# Protein abundance in Streptococcus pneumoniae strain 947 grown in serum [1-255 of 1022]

Streptococcus pneumoniae strain 947 was inoculated into serum, as a model of the bloodstream environment, and incubated for 2 h at 37 °C. Whole cells were washed, lysed with mutanolysin and bead beating, and their proteins quantified by SWATH mass spectrometry.

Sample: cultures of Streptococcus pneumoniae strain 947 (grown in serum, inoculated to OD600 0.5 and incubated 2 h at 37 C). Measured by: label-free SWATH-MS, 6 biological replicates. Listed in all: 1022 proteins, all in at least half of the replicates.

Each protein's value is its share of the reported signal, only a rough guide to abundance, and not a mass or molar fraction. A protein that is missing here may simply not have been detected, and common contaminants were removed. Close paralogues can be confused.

* WP_000260666.1 – type I glyceraldehyde-3-phosphate dehydrogenase: 3.7%
* WP_000395924.1 – type 1 glycerol-3-phosphate oxidase: 2.3%
* WP_001096743.1 – phosphoglycerate kinase: 1.8%
* WP_000185363.1 – ornithine carbamoyltransferase: 1.7%
* WP_000120709.1 – L-lactate oxidase: 1.7%
* WP_000064115.1 – Asp23/Gls24 family envelope stress response protein: 1.6%
* WP_001040724.1 – elongation factor Tu: 1.5%
* WP_001029580.1 – thioredoxin: 1.3%
* WP_000022815.1 – phosphopyruvate hydratase: 1.3%
* WP_000021975.1 – PTS mannose transporter subunit IIAB: 1.3%
* WP_001229139.1 – tagatose-bisphosphate aldolase: 1.1%
* WP_000672121.1 – carbohydrate ABC transporter substrate-binding protein: 1.1%
* spxB – Pyruvate oxidase: 1.1%
* WP_000109957.1 – CsbD family protein: 1.1%
* WP_000094623.1 – arginine deiminase: 1%
* WP_000039649.1 – NAD(P)H-dependent oxidoreductase: 1%
* rpsB – Small ribosomal subunit protein uS2: 0.98%
* WP_001042814.1 – pyruvate kinase: 0.97%
* WP_000076776.1 – glycerol kinase: 0.95%
* WP_000095478.1 – extracellular solute-binding protein: 0.91%
* WP_000512911.1 – 50S ribosomal protein L2: 0.81%
* WP_000013420.1 – carbamate kinase: 0.8%
* WP_000874201.1 – 30S ribosomal protein S5: 0.76%
* WP_001001621.1 – 30S ribosomal protein S1: 0.75%
* WP_001196961.1 – 50S ribosomal protein L7/L12: 0.73%
* WP_000116465.1 – trigger factor: 0.73%
* WP_000092756.1 – 30S ribosomal protein S4: 0.72%
* WP_000529936.1 – 30S ribosomal protein S3: 0.7%
* WP_000090347.1 – elongation factor G: 0.67%
* WP_001019003.1 – fructose-bisphosphate aldolase: 0.65%
* WP_000958925.1 – FAD-containing oxidoreductase: 0.65%
* pgi – Glucose-6-phosphate isomerase: 0.61%
* WP_000167755.1 – acetate kinase: 0.6%
* WP_000158797.1 – NADP-dependent phosphogluconate dehydrogenase: 0.56%
* WP_000434643.1 – thioredoxin: 0.55%
* WP_000240132.1 – phosphoglycerate mutase: 0.55%
* ftsZ – Cell division protein FtsZ: 0.55%
* WP_000031585.1 – chaperonin GroEL: 0.54%
* WP_000245505.1 – 30S ribosomal protein S8: 0.54%
* WP_000075973.1 – 30S ribosomal protein S9: 0.52%
* WP_000033099.1 – phosphopentomutase: 0.51%
* WP_000199265.1 – endopeptidase: 0.51%
* WP_000013542.1 – 50S ribosomal protein L5: 0.51%
* WP_000199540.1 – NADP-specific glutamate dehydrogenase: 0.48%
* WP_000146947.1 – phosphocarrier protein HPr: 0.47%
* WP_000087897.1 – triose-phosphate isomerase: 0.45%
* WP_000204727.1 – L-lactate dehydrogenase: 0.44%
* WP_000086633.1 – 50S ribosomal protein L6: 0.43%
* WP_001812010.1 – uracil phosphoribosyltransferase: 0.42%
* WP_000808063.1 – elongation factor Ts: 0.42%
* WP_001044624.1 – 50S ribosomal protein L13: 0.42%
* WP_000996644.1 – F0F1 ATP synthase subunit alpha: 0.41%
* WP_000774063.1 – beta-ketoacyl-[acyl-carrier-protein] synthase II: 0.41%
* WP_000087873.1 – 30S ribosomal protein S7: 0.4%
* WP_000451584.1 – phosphate acetyltransferase: 0.39%
* WP_001036128.1 – BMP family ABC transporter substrate-binding protein: 0.39%
* WP_000138135.1 – phosphoenolpyruvate--protein phosphotransferase: 0.39%
* WP_001812858.1 – DNA-directed RNA polymerase subunit beta': 0.39%
* WP_000067860.1 – transketolase: 0.38%
* WP_000229959.1 – sn-glycerol-3-phosphate ABC transporter ATP-binding protein UgpC: 0.38%
* WP_000024543.1 – 50S ribosomal protein L4: 0.36%
* WP_000742232.1 – peptide ABC transporter substrate-binding protein: 0.36%
* WP_000710764.1 – type B 50S ribosomal protein L31: 0.35%
* WP_000094360.1 – F0F1 ATP synthase subunit beta: 0.35%
* WP_000907145.1 – DNA-directed RNA polymerase subunit beta: 0.35%
* WP_000248712.1 – Gfo/Idh/MocA family oxidoreductase: 0.34%
* WP_000090781.1 – 30S ribosomal protein S13: 0.34%
* WP_001050436.1 – adenylate kinase: 0.33%
* nox – NADH oxidase: 0.32%
* dnaK – Chaperone protein DnaK: 0.32%
* WP_001216910.1 – galactose-6-phosphate isomerase subunit LacB: 0.32%
* WP_000114489.1 – Fe-S cluster assembly ATPase SufC: 0.31%
* WP_127820913.1 – YSIRK-type signal peptide-containing protein: 0.31%
* WP_000990607.1 – catabolite control protein A: 0.3%
* WP_001085809.1 – 50S ribosomal protein L11: 0.3%
* WP_001142332.1 – 30S ribosomal protein S12: 0.3%
* WP_001162941.1 – dihydrolipoyl dehydrogenase: 0.3%
* WP_000772918.1 – 50S ribosomal protein L29: 0.3%
* WP_001152992.1 – DNA gyrase subunit A: 0.29%
* WP_001068669.1 – 50S ribosomal protein L19: 0.29%
* WP_000568988.1 – DNA-directed RNA polymerase subunit alpha: 0.28%
* WP_000156967.1 – PTS system mannose/fructose/N-acetylgalactosamine-transporter subunit IIB: 0.28%
* WP_000202225.1 – UTP--glucose-1-phosphate uridylyltransferase GalU: 0.28%
* WP_000136861.1 – PTS mannose/fructose/sorbose transporter family subunit IID: 0.28%
* WP_001035358.1 – hypothetical protein: 0.28%
* WP_000121704.1 – phospho-sugar mutase: 0.27%
* WP_001291644.1 – endolytic transglycosylase MltG: 0.27%
* WP_001149103.1 – aminopeptidase N: 0.26%
* WP_000649468.1 – alcohol dehydrogenase: 0.26%
* WP_000073428.1 – IMP dehydrogenase: 0.26%
* WP_000679924.1 – YSIRK-type signal peptide-containing protein: 0.25%
* SP_0092 – Carbohydrate ABC transporter substrate-binding protein: 0.25%
* WP_127820899.1 – 6-phosphofructokinase: 0.25%
* tyrS – Tyrosine--tRNA ligase: 0.25%
* WP_000727952.1 – foldase PrsA: 0.24%
* WP_000331493.1 – 50S ribosomal protein L17: 0.24%
* WP_001272961.1 – peptide deformylase: 0.24%
* WP_000616545.1 – 50S ribosomal protein L14: 0.24%
* WP_000257841.1 – acyl carrier protein: 0.23%
* WP_000521411.1 – phosphoglucosamine mutase: 0.23%
* WP_000599107.1 – ribosome-associated translation inhibitor RaiA: 0.23%
* WP_000687070.1 – glucose-1-phosphate adenylyltransferase subunit GlgD: 0.22%
* WP_001287278.1 – 50S ribosomal protein L10: 0.22%
* WP_000031078.1 – glutamate--tRNA ligase: 0.22%
* WP_000744551.1 – ATP-dependent metallopeptidase FtsH/Yme1/Tma family protein: 0.22%
* WP_000036668.1 – DAK2 domain-containing protein: 0.22%
* glgC – Glucose-1-phosphate adenylyltransferase: 0.22%
* WP_000036043.1 – manganese-dependent inorganic pyrophosphatase: 0.22%
* WP_001151785.1 – 30S ribosomal protein S6: 0.22%
* WP_000078473.1 – N-acetylmannosamine-6-phosphate 2-epimerase: 0.21%
* WP_000991639.1 – aminopeptidase C: 0.21%
* WP_000533766.1 – 30S ribosomal protein S19: 0.21%
* ply – Pneumolysin: 0.21%
* WP_127820891.1 – enoyl-[acyl-carrier-protein] reductase FabK: 0.21%
* WP_000797065.1 – Fe-S cluster assembly protein SufB: 0.21%
* WP_000029272.1 – galactose-6-phosphate isomerase subunit LacA: 0.21%
* WP_001262223.1 – ribosome recycling factor: 0.2%
* WP_000654135.1 – N-acetylneuraminate lyase: 0.2%
* WP_001085675.1 – 50S ribosomal protein L1: 0.2%
* WP_001274089.1 – preprotein translocase subunit SecA: 0.2%
* WP_000010163.1 – ribose-phosphate diphosphokinase: 0.2%
* WP_000125045.1 – dipeptidase PepV: 0.2%
* WP_000960946.1 – 50S ribosomal protein L16: 0.2%
* WP_000260642.1 – formate C-acetyltransferase: 0.19%
* WP_000064402.1 – bifunctional UDP-N-acetylglucosamine diphosphorylase/glucosamine-1-phosphate N-acetyltransferase GlmU: 0.19%
* WP_001813655.1 – adenylosuccinate synthase: 0.19%
* WP_001018251.1 – 30S ribosomal protein S15: 0.18%
* WP_000054195.1 – ABC transporter ATP-binding protein: 0.18%
* guaA – GMP synthase [glutamine-hydrolyzing]: 0.18%
* WP_000842560.1 – peptide ABC transporter substrate-binding protein: 0.18%
* argS – Arginine--tRNA ligase: 0.18%
* WP_000747993.1 – aspartate--ammonia ligase: 0.17%
* WP_000763052.1 – 3-oxoacyl-[acyl-carrier-protein] reductase: 0.17%
* WP_000164783.1 – glycine--tRNA ligase subunit beta: 0.16%
* WP_000686966.1 – Sapep family Mn(2+)-dependent dipeptidase: 0.16%
* proS – Proline--tRNA ligase: 0.16%
* WP_000916509.1 – 50S ribosomal protein L27: 0.16%
* WP_000003935.1 – methionine adenosyltransferase: 0.16%
* WP_000790743.1 – iron-siderophore ABC transporter substrate-binding protein: 0.16%
* WP_000963953.1 – SPFH domain-containing protein: 0.16%
* WP_000701427.1 – PTS fructose transporter subunit IIC: 0.16%
* WP_000256028.1 – thiol peroxidase: 0.16%
* WP_000272318.1 – thioredoxin-disulfide reductase: 0.16%
* WP_000568640.1 – elongation factor P: 0.15%
* WP_000164111.1 – translational GTPase TypA: 0.15%
* WP_000243919.1 – aminopeptidase: 0.15%
* WP_000488675.1 – acetyl-CoA carboxylase biotin carboxylase subunit: 0.15%
* WP_001218707.1 – redox-regulated ATPase YchF: 0.15%
* WP_001122900.1 – type I glutamate--ammonia ligase: 0.15%
* pnp – Polyribonucleotide nucleotidyltransferase: 0.15%
* WP_000610745.1 – adenylosuccinate lyase: 0.15%
* WP_001291396.1 – methionine--tRNA ligase: 0.15%
* WP_000058201.1 – phosphoenolpyruvate carboxylase: 0.14%
* WP_001085463.1 – recombinase RecA: 0.14%
* WP_000283081.1 – type I pullulanase: 0.14%
* WP_000818137.1 – 50S ribosomal protein L22: 0.14%
* WP_001281524.1 – N-acetylneuraminate lyase: 0.14%
* WP_000220953.1 – tRNA uridine-5-carboxymethylaminomethyl(34) synthesis enzyme MnmG: 0.14%
* WP_000032220.1 – valine--tRNA ligase: 0.14%
* WP_001126409.1 – carbamoyl-phosphate synthase large subunit: 0.14%
* WP_000523245.1 – class 1b ribonucleoside-diphosphate reductase subunit alpha: 0.14%
* WP_000046031.1 – nucleotide exchange factor GrpE: 0.14%
* WP_000863651.1 – signal recognition particle protein: 0.14%
* WP_001055347.1 – 50S ribosomal protein L23: 0.13%
* WP_000199383.1 – NADP-dependent glyceraldehyde-3-phosphate dehydrogenase: 0.13%
* infB – Translation initiation factor IF-2: 0.13%
* WP_000011782.1 – leucine--tRNA ligase: 0.13%
* WP_000811747.1 – alanine--tRNA ligase: 0.13%
* WP_000830881.1 – aspartate--tRNA ligase: 0.13%
* WP_000575519.1 – serine hydroxymethyltransferase: 0.13%
* WP_000143443.1 – purine-nucleoside phosphorylase: 0.13%
* WP_000748875.1 – peptide ABC transporter substrate-binding protein: 0.13%
* WP_000064815.1 – septation ring formation regulator EzrA: 0.13%
* WP_000590563.1 – PTS sugar transporter subunit IIB: 0.13%
* WP_000040907.1 – aminopeptidase P family protein: 0.12%
* WP_000974746.1 – superoxide dismutase: 0.12%
* lytA – Autolysin: 0.12%
* gatB – Aspartyl/glutamyl-tRNA(Asn/Gln) amidotransferase subunit B: 0.12%
* WP_000331980.1 – ribonuclease J: 0.12%
* WP_001039982.1 – PBP1A family penicillin-binding protein: 0.12%
* WP_000134047.1 – DNA topoisomerase (ATP-hydrolyzing) subunit B: 0.12%
* WP_000775849.1 – histidine--tRNA ligase: 0.12%
* WP_000065990.1 – YlbF/YmcA family competence regulator: 0.12%
* dapH – 2,3,4,5-tetrahydropyridine-2,6-dicarboxylate N-acetyltransferase: 0.12%
* WP_012386624.1 – 50S ribosomal protein L30: 0.12%
* WP_000884246.1 – serine--tRNA ligase: 0.12%
* WP_000065637.1 – ribonuclease J: 0.12%
* WP_000417149.1 – YSIRK-type signal peptide-containing protein: 0.11%
* WP_000068664.1 – 30S ribosomal protein S18: 0.11%
* ftsA – Cell division protein FtsA: 0.11%
* pyrDA – Probable dihydroorotate dehydrogenase A (fumarate): 0.11%
* WP_001130036.1 – hypothetical protein: 0.11%
* psaA – Manganese ABC transporter substrate-binding lipoprotein PsaA: 0.11%
* WP_000216377.1 – homoserine dehydrogenase: 0.11%
* gatA – Glutamyl-tRNA(Gln) amidotransferase subunit A: 0.11%
* WP_000201898.1 – RNA polymerase sigma factor RpoD: 0.11%
* adhE – Aldehyde-alcohol dehydrogenase: 0.11%
* WP_000076479.1 – CoA-binding protein: 0.11%
* WP_000124836.1 – 50S ribosomal protein L20: 0.11%
* WP_000950139.1 – glycogen/starch/alpha-glucan family phosphorylase: 0.11%
* WP_001156802.1 – alpha-glucosidase: 0.11%
* WP_000766087.1 – 50S ribosomal protein L15: 0.11%
* WP_000869675.1 – aspartate kinase: 0.11%
* WP_000666469.1 – pyridoxal phosphate-dependent aminotransferase: 0.11%
* WP_000078572.1 – ROK family glucokinase: 0.11%
* WP_001134457.1 – N-acetylglucosamine-6-phosphate deacetylase: 0.11%
* WP_000339018.1 – bifunctional Cof-type HAD-IIB family hydrolase/peptidylprolyl isomerase: 0.11%
* amiF – Oligopeptide transport ATP-binding protein AmiF: 0.11%
* WP_000575207.1 – ABC transporter ATP-binding protein: 0.11%
* WP_000833735.1 – Zn-dependent alcohol dehydrogenase: 0.1%
* WP_000864619.1 – glucosamine-6-phosphate deaminase: 0.1%
* WP_001049323.1 – adenine phosphoribosyltransferase: 0.1%
* WP_000767195.1 – DUF1827 family protein: 0.1%
* WP_001232816.1 – LPXTG-anchored pullulanase SpuA: 0.1%
* WP_001278167.1 – hypothetical protein: 0.1%
* WP_000992855.1 – DNA helicase PcrA: 0.1%
* WP_000128639.1 – phosphate ABC transporter ATP-binding protein: 0.1%
* pepT – Peptidase T: 0.1%
* WP_000196413.1 – Fe-S cluster assembly protein SufD: 0.099%
* WP_127820907.1 – glycogen synthase GlgA: 0.099%
* WP_000025400.1 – ABC-F family ATP-binding cassette domain-containing protein: 0.099%
* ilvC – Ketol-acid reductoisomerase (NADP(+)): 0.099%
* WP_000632768.1 – tRNA uridine-5-carboxymethylaminomethyl(34) synthesis GTPase MnmE: 0.096%
* ileS – Isoleucine--tRNA ligase: 0.096%
* WP_000604272.1 – tagatose-6-phosphate kinase: 0.095%
* WP_001283896.1 – TrkA family potassium uptake protein: 0.094%
* WP_001156541.1 – UDP-glucose 4-epimerase GalE: 0.094%
* WP_000380916.1 – GTP cyclohydrolase I FolE: 0.094%
* WP_000376736.1 – transcription termination/antitermination protein NusG: 0.093%
* WP_000159554.1 – ABC transporter ATP-binding protein: 0.093%
* WP_000334277.1 – glutamine--fructose-6-phosphate transaminase (isomerizing): 0.092%
* WP_000958770.1 – ATP-binding cassette domain-containing protein: 0.09%
* WP_000872279.1 – PASTA domain-containing protein: 0.09%
* WP_000743617.1 – DUF1846 domain-containing protein: 0.09%
* WP_000932661.1 – hypothetical protein: 0.09%
* WP_000670173.1 – nitroreductase family protein: 0.088%
* WP_000631538.1 – methionyl aminopeptidase: 0.088%
* WP_000752700.1 – dihydrolipoamide acetyltransferase: 0.087%
* WP_074017583.1 – tRNA dihydrouridine synthase DusB: 0.087%
* WP_127820916.1 – extracellular solute-binding protein: 0.087%
* WP_000818203.1 – peptide-methionine (R)-S-oxide reductase: 0.086%
* WP_000863033.1 – UDP-N-acetylmuramoyl-L-alanine--D-glutamate ligase: 0.086%
* zwf – Glucose-6-phosphate 1-dehydrogenase: 0.086%
* WP_000649161.1 – alcohol dehydrogenase AdhP: 0.085%
* WP_127820902.1 – elongation factor 4: 0.085%
* WP_000061641.1: 0.084%
* WP_001283813.1 – ribose-phosphate diphosphokinase: 0.084%
* WP_000363054.1 – methylenetetrahydrofolate--tRNA-(uracil(54)-C(5))-methyltransferase (FADH(2)-oxidizing) TrmFO: 0.084%
* gpsA – Glycerol-3-phosphate dehydrogenase [NAD(P)+]: 0.083%
* WP_127820888.1 – lantibiotic biosynthesis protein: 0.083%
* WP_001207696.1 – ribosome biogenesis GTPase Der: 0.083%
* WP_000864059.1 – 3-deoxy-7-phosphoheptulonate synthase: 0.083%
* WP_000882517.1 – ATP-dependent Clp protease ATP-binding subunit: 0.082%
* WP_000818760.1 – transcription elongation factor GreA: 0.082%
* WP_000640782.1 – 1-phosphofructokinase: 0.081%

Glycolytic enzymes (glyceraldehyde-3-phosphate dehydrogenase, phosphoglycerate kinase, enolase) and translation machinery such as elongation factor Tu are among the most abundant proteins, as expected for a fermentative streptococcus. Enzymes of the arginine deiminase pathway (ornithine carbamoyltransferase, arginine deiminase, carbamate kinase) and the hydrogen peroxide-generating oxidases for glycerol-3-phosphate, lactate and pyruvate also rank high.